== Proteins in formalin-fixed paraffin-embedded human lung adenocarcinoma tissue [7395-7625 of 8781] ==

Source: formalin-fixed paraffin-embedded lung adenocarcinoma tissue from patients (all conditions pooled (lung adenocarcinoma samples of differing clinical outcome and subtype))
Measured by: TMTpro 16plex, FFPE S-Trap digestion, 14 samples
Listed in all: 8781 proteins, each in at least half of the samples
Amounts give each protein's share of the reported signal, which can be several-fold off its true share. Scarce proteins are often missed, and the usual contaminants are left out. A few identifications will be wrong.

Myocyte-specific enhancer factor 2C (MEF2C): 4.1 ppm, seen in 11 of 14; SH3 domain and tetratricopeptide repeat-containing protein 1 (SH3TC1): 4.1 ppm; Transmembrane protein 9B (TMEM9B): 4.1 ppm; Derlin-2 (DERL2): 4.1 ppm; Carnosine N-methyltransferase (CARNMT1): 4.1 ppm; Protein Shroom3 (SHROOM3): 4.1 ppm, seen in 11 of 14; Rho GTPase-activating protein 10 (ARHGAP10): 4.1 ppm, seen in 11 of 14; Borealin (CDCA8): 4.1 ppm; NF-kappa-B inhibitor-interacting Ras-like protein 1 (NKIRAS1): 4.1 ppm; GPN-loop GTPase 1 (GPN1): 4.1 ppm; Monocarboxylate transporter 1 (SLC16A1): 4.1 ppm; Cytochrome c oxidase subunit 1 (MT-CO1): 4.1 ppm; Coiled-coil domain-containing protein 117 (CCDC117): 4.1 ppm, seen in 11 of 14; BTB/POZ domain-containing protein KCTD5 (KCTD5): 4.1 ppm, seen in 7 of 14; Nebulin (NEB): 4.1 ppm, seen in 10 of 14; Cytohesin-2 (CYTH2): 4.1 ppm; Transmembrane and coiled-coil domains protein 1 (TMCC1): 4 ppm; Lck-interacting transmembrane adapter 1 (LIME1): 4 ppm, seen in 10 of 14.
Fetuin-B (FETUB): 4 ppm; Ataxin-1 (ATXN1): 4 ppm, seen in 11 of 14; CUE domain-containing protein 1 (CUEDC1): 4 ppm; DNA dC->dU-editing enzyme APOBEC-3F (APOBEC3F): 4 ppm; Zinc finger protein 592 (ZNF592): 4 ppm; DDB1- and CUL4-associated factor 5 (DCAF5): 4 ppm; rRNA N(6)-adenosine-methyltransferase METTL5 (METTL5): 4 ppm, seen in 10 of 14; WD repeat-containing protein WRAP73 (WRAP73): 4 ppm; Alpha-1,3-mannosyl-glycoprotein 4-beta-N-acetylglucosaminyltransferase A (MGAT4A): 4 ppm; Cullin-9 (CUL9): 4 ppm; Immunoglobulin lambda variable 4-60 (IGLV4-60): 4 ppm; Protein arginine N-methyltransferase 6 (PRMT6): 4 ppm, seen in 11 of 14; Cyclic AMP-dependent transcription factor ATF-7 (ATF7): 4 ppm; TBC1 domain family member 16 (TBC1D16): 4 ppm; Pleckstrin homology-like domain family A member 2 (PHLDA2): 4 ppm, seen in 7 of 14; Neuronal calcium sensor 1 (NCS1): 4 ppm; Nuclear factor 1 C-type (NFIC): 4 ppm; Magnesium transporter MRS2 homolog, mitochondrial (MRS2): 4 ppm.
Neurofascin (NFASC): 4 ppm; Peregrin (BRPF1): 4 ppm; Runt-related transcription factor 3 (RUNX3): 4 ppm, seen in 7 of 14; DNA polymerase delta subunit 3 (POLD3): 4 ppm; Phosphatidylinositol 3-kinase regulatory subunit gamma (PIK3R3): 4 ppm; Hemoglobin subunit gamma-1 (HBG1): 4 ppm; Choline kinase alpha (CHKA): 4 ppm; Trefoil factor 3 (TFF3): 4 ppm, seen in 10 of 14; Protein O-mannosyl-transferase TMTC4 (TMTC4): 4 ppm; Pumilio homolog 1 (PUM1): 4 ppm; Ubiquitin carboxyl-terminal hydrolase 12 (USP12): 4 ppm; Serine/threonine-protein kinase 17B (STK17B): 4 ppm; Retinoic acid receptor RXR-alpha (RXRA): 4 ppm; ADP-ribosylation factor-like protein 5A (ARL5A): 4 ppm, seen in 11 of 14; Acetylcholinesterase (ACHE): 4 ppm; Protein sidekick-1 (SDK1): 4 ppm, seen in 10 of 14; Protein FAM76B (FAM76B): 3.9 ppm; Calcium/calmodulin-dependent protein kinase type 1 (CAMK1): 3.9 ppm.
C-myc promoter-binding protein (DENND4A): 3.9 ppm; Zinc finger protein 593 (ZNF593): 3.9 ppm; Mediator of RNA polymerase II transcription subunit 11 (MED11): 3.9 ppm; Three-prime repair exonuclease 1 (TREX1): 3.9 ppm; Chromatin assembly factor 1 subunit B (CHAF1B): 3.9 ppm; DnaJ homolog subfamily B member 14 (DNAJB14): 3.9 ppm, seen in 11 of 14; Squalene monooxygenase (SQLE): 3.9 ppm; Sex hormone-binding globulin (SHBG): 3.9 ppm; Zinc finger protein 579 (ZNF579): 3.9 ppm; Neurogenic locus notch homolog protein 2 (NOTCH2): 3.9 ppm, seen in 10 of 14; ProSAAS (PCSK1N): 3.9 ppm; Diacylglycerol kinase epsilon (DGKE): 3.9 ppm; Inositol hexakisphosphate and diphosphoinositol-pentakisphosphate kinase 1 (PPIP5K1): 3.9 ppm, seen in 11 of 14; Sorting nexin-11 (SNX11): 3.9 ppm; Transmembrane protein 128 (TMEM128): 3.9 ppm; Bcl-2-like protein 2 (BCL2L2): 3.9 ppm; Dolichyl-diphosphooligosaccharide--protein glycosyltransferase subunit 2 (RPN2): 3.9 ppm; Formin-like protein 3 (FMNL3): 3.9 ppm.
StAR-related lipid transfer protein 3 (STARD3): 3.9 ppm, seen in 11 of 14; Lysine-specific demethylase 4B (KDM4B): 3.9 ppm, seen in 10 of 14; Myelin-associated oligodendrocyte basic protein (MOBP): 3.9 ppm; Alpha-ketoglutarate-dependent dioxygenase alkB homolog 7, mitochondrial (ALKBH7): 3.9 ppm, seen in 11 of 14; Putative ATP-dependent DNA helicase DDX11-like protein 8 (DDX11L8): 3.9 ppm; BTB/POZ domain-containing protein KCTD3 (KCTD3): 3.9 ppm; Metal regulatory transcription factor 1 (MTF1): 3.9 ppm, seen in 11 of 14; G patch domain-containing protein 11 (GPATCH11): 3.9 ppm; Chondroitin sulfate synthase 1 (CHSY1): 3.9 ppm, seen in 11 of 14; TGF-beta receptor type-1 (TGFBR1): 3.9 ppm; Zinc finger protein 385A (ZNF385A): 3.9 ppm, seen in 11 of 14; Protein FAN (NSMAF): 3.8 ppm; Calcium-transporting ATPase type 2C member 2 (ATP2C2): 3.8 ppm; M-phase-specific PLK1-interacting protein (MPLKIP): 3.8 ppm, seen in 11 of 14; Protocadherin beta-9 (PCDHB9): 3.8 ppm, seen in 11 of 14; Pseudouridylate synthase RPUSD2 (RPUSD2): 3.8 ppm; CKLF-like MARVEL transmembrane domain-containing protein 3 (CMTM3): 3.8 ppm, seen in 11 of 14; Cyclin-L2 (CCNL2): 3.8 ppm.
E3 ubiquitin-protein ligase RNF34 (RNF34): 3.8 ppm, seen in 11 of 14; Zinc finger C3H1 domain-containing protein (ZFC3H1): 3.8 ppm; Cytohesin-interacting protein (CYTIP): 3.8 ppm; Protein SREK1IP1 (SREK1IP1): 3.8 ppm; Neutrophil defensin 1 (DEFA1): 3.8 ppm; Membrane-associated phosphatidylinositol transfer protein 3 (PITPNM3): 3.8 ppm; Ras and Rab interactor 1 (RIN1): 3.8 ppm; Protein kinase C eta type (PRKCH): 3.8 ppm; AP-4 complex subunit beta-1 (AP4B1): 3.8 ppm; Transmembrane 6 superfamily member 1 (TM6SF1): 3.8 ppm; Histone acetyltransferase KAT5 (KAT5): 3.8 ppm, seen in 11 of 14; ER degradation-enhancing alpha-mannosidase-like protein 2 (EDEM2): 3.8 ppm, seen in 11 of 14; BBSome complex member BBS1 (BBS1): 3.8 ppm, seen in 7 of 14; Protein kinase C zeta type (PRKCZ): 3.8 ppm; Transmembrane protein 223 (TMEM223): 3.8 ppm; Microtubule-associated protein tau (MAPT): 3.8 ppm, seen in 11 of 14; SWI/SNF complex subunit SMARCC2 (SMARCC2): 3.8 ppm; Urea transporter 1 (SLC14A1): 3.8 ppm.
Choline O-acetyltransferase (CHAT): 3.8 ppm, seen in 7 of 14; Ras-related protein Rab-28 (RAB28): 3.8 ppm; Protein YIPF5 (YIPF5): 3.8 ppm; Calcium homeostasis modulator protein 2 (CALHM2): 3.8 ppm, seen in 7 of 14; Transcription factor MafK (MAFK): 3.7 ppm; Glycosylated lysosomal membrane protein (GLMP): 3.7 ppm; LIM domain-containing protein ajuba (AJUBA): 3.7 ppm, seen in 11 of 14; Cap-specific mRNA (nucleoside-2'-O-)-methyltransferase 2 (CMTR2): 3.7 ppm; Chromogranin-A (CHGA): 3.7 ppm, seen in 10 of 14; LHFPL tetraspan subfamily member 2 protein (LHFPL2): 3.7 ppm; BAG family molecular chaperone regulator 4 (BAG4): 3.7 ppm; DNA fragmentation factor subunit beta (DFFB): 3.7 ppm; Metastasis-associated in colon cancer protein 1 (MACC1): 3.7 ppm; Gamma-butyrobetaine dioxygenase (BBOX1): 3.7 ppm; Cysteine protease ATG4C (ATG4C): 3.7 ppm; Phosphorylase b kinase gamma catalytic chain, skeletal muscle/heart isoform (PHKG1): 3.7 ppm; Membrane-associated guanylate kinase, WW and PDZ domain-containing protein 1 (MAGI1): 3.7 ppm; Zinc finger CCHC domain-containing protein 17 (ZCCHC17): 3.7 ppm.
Derlin-3 (DERL3): 3.7 ppm, seen in 11 of 14; Succinate dehydrogenase [ubiquinone] cytochrome b small subunit, mitochondrial (SDHD): 3.7 ppm; Histone deacetylase 8 (HDAC8): 3.7 ppm, seen in 11 of 14; Receptor tyrosine-protein kinase erbB-3 (ERBB3): 3.7 ppm; Rho GTPase-activating protein 32 (ARHGAP32): 3.7 ppm; Serglycin (SRGN): 3.7 ppm, seen in 11 of 14; A-kinase anchor protein 11 (AKAP11): 3.7 ppm, seen in 11 of 14; DNA excision repair protein ERCC-6 (ERCC6): 3.7 ppm; COUP transcription factor 2 (NR2F2): 3.7 ppm; Versican core protein (VCAN): 3.7 ppm; tRNA-splicing endonuclease subunit Sen54 (TSEN54): 3.7 ppm; Partitioning defective 6 homolog gamma (PARD6G): 3.7 ppm, seen in 10 of 14; RecQ-mediated genome instability protein 2 (RMI2): 3.7 ppm, seen in 11 of 14; Titin (TTN): 3.7 ppm, seen in 11 of 14; Iduronate 2-sulfatase (IDS): 3.7 ppm; GTP cyclohydrolase 1 (GCH1): 3.7 ppm; Regulator of cell cycle RGCC (RGCC): 3.7 ppm, seen in 7 of 14; Large ribosomal subunit protein mL52 (MRPL52): 3.7 ppm.
Zinc finger X-chromosomal protein (ZFX): 3.7 ppm, seen in 10 of 14; Unconventional myosin-X (MYO10): 3.6 ppm; Transmembrane protein 59 (TMEM59): 3.6 ppm; Xyloside xylosyltransferase 1 (XXYLT1): 3.6 ppm; DENN domain-containing protein 5B (DENND5B): 3.6 ppm, seen in 11 of 14; Terminal nucleotidyltransferase 4B (TENT4B): 3.6 ppm; KAT8 regulatory NSL complex subunit 3 (KANSL3): 3.6 ppm; Protein EVI2B (EVI2B): 3.6 ppm; Mitochondrial ribosome-associated GTPase 2 (MTG2): 3.6 ppm; Enhancer of filamentation 1 (NEDD9): 3.6 ppm; Protein UXT (UXT): 3.6 ppm; MLX-interacting protein (MLXIP): 3.6 ppm; Heparanase (HPSE): 3.6 ppm; Homeodomain-only protein (HOPX): 3.6 ppm, seen in 11 of 14; Carbohydrate sulfotransferase 11 (CHST11): 3.6 ppm, seen in 11 of 14; Cilia- and flagella-associated protein 410 (CFAP410): 3.6 ppm; BTB/POZ domain-containing protein KCTD18 (KCTD18): 3.6 ppm; Tripartite motif-containing protein 5 (TRIM5): 3.6 ppm, seen in 10 of 14.
Centrosomal protein of 44 kDa (CEP44): 3.6 ppm; Kelch-like protein 7 (KLHL7): 3.6 ppm; Transmembrane protein 163 (TMEM163): 3.6 ppm; Macrophage colony-stimulating factor 1 receptor (CSF1R): 3.6 ppm, seen in 11 of 14; AP-1 complex subunit sigma-3 (AP1S3): 3.6 ppm; WD repeat-containing protein 20 (WDR20): 3.6 ppm; Liprin-alpha-3 (PPFIA3): 3.6 ppm; Pulmonary surfactant-associated protein D (SFTPD): 3.6 ppm, seen in 10 of 14; Dynamin-binding protein (DNMBP): 3.5 ppm; Protein lin-9 homolog (LIN9): 3.5 ppm; Ras-related protein Rab-39A (RAB39A): 3.5 ppm; Neutral alpha-glucosidase C (GANC): 3.5 ppm; Zinc finger protein 865 (ZNF865): 3.5 ppm; Leucine-rich repeat-containing protein 42 (LRRC42): 3.5 ppm, seen in 7 of 14; SEC14-like protein 1 (SEC14L1): 3.5 ppm; Oxidoreductase NAD-binding domain-containing protein 1 (OXNAD1): 3.5 ppm; Sestrin-3 (SESN3): 3.5 ppm; Cytosolic phospholipase A2 gamma (PLA2G4C): 3.5 ppm, seen in 10 of 14.
TRAF3-interacting protein 1 (TRAF3IP1): 3.5 ppm; Solute carrier family 2, facilitated glucose transporter member 5 (SLC2A5): 3.5 ppm; von Hippel-Lindau disease tumor suppressor (VHL): 3.5 ppm; Dihydropyrimidinase-related protein 1 (CRMP1): 3.5 ppm; Kynurenine formamidase (AFMID): 3.5 ppm; Casein kinase I isoform gamma-3 (CSNK1G3): 3.5 ppm, seen in 10 of 14; Zinc transporter ZIP10 (SLC39A10): 3.5 ppm; C1GALT1-specific chaperone 1 (C1GALT1C1): 3.5 ppm, seen in 11 of 14; Translation initiation factor eIF2 assembly protein (CDC123): 3.5 ppm; Codanin-1 (CDAN1): 3.5 ppm, seen in 11 of 14; Microfibrillar-associated protein 5 (MFAP5): 3.5 ppm; Receptor-type tyrosine-protein phosphatase delta (PTPRD): 3.5 ppm; ER membrane protein complex subunit 9 (EMC9): 3.5 ppm, seen in 11 of 14; Transmembrane and ubiquitin-like domain-containing protein 2 (TMUB2): 3.5 ppm, seen in 11 of 14; G patch domain-containing protein 2 (GPATCH2): 3.5 ppm, seen in 7 of 14; DDB1- and CUL4-associated factor 10 (DCAF10): 3.5 ppm; Cytoplasmic polyadenylation element-binding protein 2 (CPEB2): 3.5 ppm; G-protein coupled receptor 39 (GPR39): 3.5 ppm.
Solute carrier organic anion transporter family member 2B1 (SLCO2B1): 3.5 ppm, seen in 10 of 14; tRNA (adenine(58)-N(1))-methyltransferase, mitochondrial (TRMT61B): 3.5 ppm, seen in 10 of 14; Disco-interacting protein 2 homolog C (DIP2C): 3.5 ppm; Histone acetyltransferase KAT2A (KAT2A): 3.5 ppm; DNA polymerase alpha subunit B (POLA2): 3.5 ppm, seen in 10 of 14; Mediator of RNA polymerase II transcription subunit 28 (MED28): 3.5 ppm, seen in 10 of 14; Lysine-specific demethylase 2B (KDM2B): 3.5 ppm, seen in 11 of 14; Phosphopantothenoylcysteine decarboxylase (PPCDC): 3.5 ppm; DENN domain-containing protein 1C (DENND1C): 3.5 ppm, seen in 10 of 14; Kynurenine 3-monooxygenase (KMO): 3.5 ppm; Max-binding protein MNT (MNT): 3.4 ppm; Filamin A-interacting protein 1-like (FILIP1L): 3.4 ppm, seen in 11 of 14; Aldo-keto reductase family 1 member C4 (AKR1C4): 3.4 ppm; Matrilysin (MMP7): 3.4 ppm; CD99 antigen (CD99): 3.4 ppm; Calcium-activated potassium channel subunit alpha-1 (KCNMA1): 3.4 ppm, seen in 7 of 14; Protein CLN8 (CLN8): 3.4 ppm; Tetratricopeptide repeat protein 21B (TTC21B): 3.4 ppm.
Phosphatidylinositol 4,5-bisphosphate 3-kinase catalytic subunit alpha isoform (PIK3CA): 3.4 ppm; Transmembrane protein 120A (TMEM120A): 3.4 ppm; Purine nucleoside phosphorylase LACC1 (LACC1): 3.4 ppm, seen in 11 of 14; Targeting protein for Xklp2 (TPX2): 3.4 ppm; Caspase recruitment domain-containing protein 16 (CARD16): 3.4 ppm; Protein O-glucosyltransferase 2 (POGLUT2): 3.4 ppm; Ribonuclease P protein subunit p29 (POP4): 3.4 ppm, seen in 7 of 14; Sodium/hydrogen exchanger 9 (SLC9A9): 3.4 ppm; Putative endoplasmin-like protein (HSP90B2P): 3.4 ppm; NEDD4-binding protein 2-like 1 (N4BP2L1): 3.4 ppm, seen in 7 of 14; Renalase (RNLS): 3.4 ppm, seen in 7 of 14; Oxysterol-binding protein-related protein 7 (OSBPL7): 3.4 ppm, seen in 7 of 14; E3 SUMO-protein ligase ZNF451 (ZNF451): 3.4 ppm; Synaptogyrin-1 (SYNGR1): 3.4 ppm; Testis development-related protein (TDRP): 3.4 ppm, seen in 11 of 14.